== Proteome of Enterococcus faecium strain LHICA 40.4 grown on brain heart infusion agar (rows 1–204 of 818) ==

LHICA 40.4 is a bacteriocin-producing Enterococcus faecium strain recovered from vacuum-packaged beef and evaluated as a potential probiotic. Biomass from overnight growth on brain heart infusion agar at 37 °C was extracted with phenol, digested with trypsin using a 10 kDa filter, and searched against the strain's genome-predicted proteins. The filter step can lose very small proteins, including many bacteriocins.

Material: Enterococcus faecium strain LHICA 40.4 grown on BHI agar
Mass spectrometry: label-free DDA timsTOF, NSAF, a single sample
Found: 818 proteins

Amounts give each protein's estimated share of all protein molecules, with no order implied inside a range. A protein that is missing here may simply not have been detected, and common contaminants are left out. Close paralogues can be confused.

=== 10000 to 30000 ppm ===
id	description
WP_002286868.1	FAD-dependent o
WP_002289463.1	elongation fact
WP_002289688.1	alpha-ketoacid
WP_002290442.1	elongation fact
WP_002290607.1	chaperonin GroE
WP_002292812.1	phosphopyruvate
WP_002292818.1	type I glyceral
WP_002295944.1	
WP_002299254.1	50S ribosomal p
WP_002330048.1	UTP--glucose-1-
WP_038809426.1	ATP-dependent Clp protease AT

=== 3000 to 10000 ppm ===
id	name
WP_002286171.1	acetate kinase
WP_002286629.1	cell division p
WP_002286825.1	organic hydrope
WP_002287399.1	L-lactate dehyd
WP_002287818.1	DsbA family pro
WP_002288437.1	ornithine carba
WP_002288439.1	arginine deimin
WP_002288574.1	glucose-6-phosp
WP_002288671.1	50S ribosomal p
WP_002288762.1	cold-shock prot
WP_002289006.1	F0F1 ATP syntha
WP_002289543.1	NADH oxidase
WP_002289544.1	DUF5960 family
WP_002289686.1	dihydrolipoyl d
WP_002289692.1	pyruvate dehydr
WP_002289734.1	type I glyceral
WP_002290187.1	hypothetical pr
WP_002290434.1	2,3-diphosphogl
WP_002291107.1	deoxyribose-pho
WP_002291634.1	50S ribosomal p
WP_002291638.1	50S ribosomal p
WP_002292815.1	triose-phosphat
WP_002292860.1	cold-shock prot
WP_002293649.1	universal stres
WP_002293878.1	translation elo
WP_002294057.1	fructose-bispho
WP_002294095.1	uracil phosphor
WP_002294399.1	M20 family meta
WP_002294406.1	30S ribosomal p
WP_002294471.1	SDR family oxid
WP_002294668.1	glycerol kinase
WP_002294874.1	hypothetical pr
WP_002294968.1	YtxH domain-con
WP_002294985.1	ribosome-associ
WP_002295135.1	phosphoglycerat
WP_002295355.1	pyruvate kinase
WP_002296093.1	cysteine syntha
WP_002297547.1	trigger factor
WP_002298119.1	VOC family prot
WP_002298671.1	SDR family oxidoreductase
WP_002304759.1	6-phosphofructo
WP_002307506.1	cupin domain-co
WP_002309841.1	elongation fact
WP_002318508.1	co-chaperone GroES
WP_002318988.1	Asp23/Gls24 family envelope s
WP_002319269.1	aldo/keto reduc
WP_002319532.1	type 1 glycerol-3-phosphate o
WP_002324121.1	dihydrolipoylly
WP_002327434.1	FAD-containing
WP_002338598.1	organic hydrope
WP_002339615.1	mannose/fructos
WP_002339704.1	GyrI-like domai
WP_002339976.1	carbamate kinase
WP_002341270.1	phosphoenolpyru
WP_002344091.1	beta-ketoacyl-A
WP_038809168.1	30S ribosomal protein S2
WP_038809258.1	phosphopentomutase
WP_038809579.1	hypothetical protein
WP_038809651.1	transketolase
WP_038809716.1	alcohol dehydrogenase catalyt
WP_038809879.1	superoxide dismutase
WP_038810109.1	DUF2382 domain-
WP_258410462.1	glycoside hydrolase family 1

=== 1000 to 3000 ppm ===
gene or accession	protein name
WP_002286298.1	galactose mutar
WP_002286405.1	tyrosine--tRNA
WP_002286442.1	dTDP-4-dehydror
WP_002286449.1	glucose-1-phosp
WP_002286606.1	PTS sugar trans
WP_002286622.1	DivIVA domain-c
WP_002286631.1	cell division p
WP_002286766.1	toxic anion res
WP_002286816.1	cysteine hydrol
WP_002287068.1	phosphate acety
WP_002287105.1	choloylglycine
WP_002287262.1	mannose-6-phosp
WP_002287318.1	GatB/YqeY domai
WP_002287415.1	hypoxanthine ph
WP_002287418.1	ATP-dependent z
WP_002287466.1	SDR family oxid
WP_002287582.1	PTS sugar trans
WP_002287602.1	phosphocarrier
WP_002287607.1	YkuJ family pro
WP_002287614.1	acyl carrier pr
WP_002287641.1	YebC/PmpR famil
WP_002287910.1	iron-sulfur clu
WP_002287966.1	iron-sulfur clu
WP_002288163.1	organic hydrope
WP_002288462.1	ROK family gluc
WP_002288473.1	
WP_002288477.1	
WP_002288531.1	DUF2188 domain-
WP_002288675.1	30S ribosomal p
WP_002288681.1	30S ribosomal p
WP_002288690.1	adenylate kinas
WP_002288715.1	DNA-directed RN
WP_002288735.1	translational G
WP_002289008.1	F0F1 ATP syntha
WP_002289118.1	MBL fold metall
WP_002289120.1	histidine phosp
WP_002289263.1	manganese-depen
WP_002289282.1	30S ribosomal p
WP_002289384.1	DUF664 domain-c
WP_002289450.1	50S ribosomal p
WP_002289495.1	daptomycin-sens
WP_002290178.1	HU family DNA-b
WP_002290223.1	GTP-sensing ple
WP_002290330.1	type B 50S ribo
WP_002290446.1	50S ribosomal p
WP_002290551.1	tagatose-bispho
WP_002291105.1	pyrimidine-nucl
WP_002291653.1	catabolite cont
WP_002292134.1	molecular chape
WP_002292778.1	PTS sugar trans
WP_002292842.1	V-type ATP synt
WP_002293095.1	glutamate--tRNA
WP_002293303.1	cold-shock prot
WP_002294044.1	SPFH domain-con
WP_002294067.1	cold-shock prot
WP_002294156.1	glutamyl aminop
WP_002294252.1	peptide-methion
WP_002294533.1	type I methiony
WP_002294580.1	transcription t
WP_002295091.1	ABC transporter
WP_002295101.1	V-type ATP synt
WP_002295350.1	NADP-dependent
WP_002295409.1	transcription e
WP_002296067.1	ABC transporter
WP_002296544.1	dTDP-glucose 4,
WP_002296773.1	phenylalanine--
WP_002297290.1	DNA starvation/
WP_002297459.1	alkaline shock
WP_002297537.1	1-phosphofructo
WP_002297645.1	acetolactate sy
WP_002298530.1	glycerol-3-phos
WP_002298578.1	glutamine-hydro
WP_002298676.1	Cof-type HAD-II
WP_002298741.1	
WP_002299276.1	Hsp20/alpha cry
WP_002299759.1	flotillin famil
WP_002301169.1	DAK2 domain-con
WP_002301660.1	peptidase M13 [
WP_002304157.1	dihydroxyaceton
WP_002306159.1	alpha-hydroxy-a
WP_002307174.1	ammonia-depende
WP_002316482.1	peptidyl-prolyl
WP_002316691.1	YdhK family pro
WP_002317923.1	redox-sensing transcriptional
WP_002318505.1	NAD(P)H-binding protein
WP_002318648.1	lactonase family protein
WP_002318785.1	IMP dehydrogenase
WP_002318786.1	redox-regulated
WP_002319037.1	GNAT family N-a
WP_002319131.1	UDP-N-acetylmur
WP_002319184.1	HIT family protein
WP_002319336.1	BMP family ABC
WP_002319337.1	ABC transporter
WP_002319340.1	purine-nucleosi
WP_002319370.1	transcription t
WP_002319457.1	low molecular weight phosphot
WP_002319466.1	NADP-dependent oxidoreductase
WP_002319499.1	oleate hydratase
WP_002319529.1	type 1 glutamin
WP_002319542.1	dihydroxyacetone kinase subun
WP_002324360.1	dihydroxyaceton
WP_002325117.1	aminotransferas
WP_002326494.1	lipoate--protei
WP_002326914.1	arginine--tRNA ligase
WP_002326918.1	phosphoketolase
WP_002327205.1	C1 family peptidase
WP_002327534.1	polyribonucleotide nucleotidy
WP_002327676.1	Fe-S cluster as
WP_002339460.1	pyruvate oxidas
WP_033647219.1	hypothetical protein
WP_038809125.1	trypsin-like peptidase domain
WP_038809170.1	proline--tRNA ligase
WP_038809182.1	N-acetylglucosamine-6-phospha
WP_038809255.1	Xaa-Pro peptidase family prot
WP_038809257.1	purine-nucleoside phosphoryla
WP_038809295.1	DUF3013 family protein
WP_038809297.1	aspartate--tRNA ligase
WP_038809315.1	SDR family oxidoreductase
WP_038809323.1	Fe-S cluster assembly protein
WP_038809350.1	phospho-sugar m
WP_038809400.1	dTDP-4-dehydrorhamnose reduct
WP_038809444.1	citrate (pro-3S)-lyase subuni
WP_038809452.1	universal stress protein
WP_038809465.1	beta-galactosidase
WP_038809494.1	type I glutamate--ammonia lig
WP_038809546.1	acetyl-CoA carboxylase biotin
WP_038809739.1	Xaa-Pro peptidase family prot
WP_038809907.1	ATP-dependent Clp protease AT
WP_038810198.1	SOS response-associated pepti
WP_229206298.1	recombinase RecA

Elongation factors, the GroEL chaperonin and central glycolytic enzymes such as enolase, glyceraldehyde-3-phosphate dehydrogenase, pyruvate kinase and L-lactate dehydrogenase dominate the top, consistent with homolactic fermentation. Arginine deiminase and ornithine carbamoyltransferase are abundant, and several stress proteins (a universal stress protein, an Asp23/Gls24 family envelope stress protein, an organic hydroperoxide resistance protein) also rank high.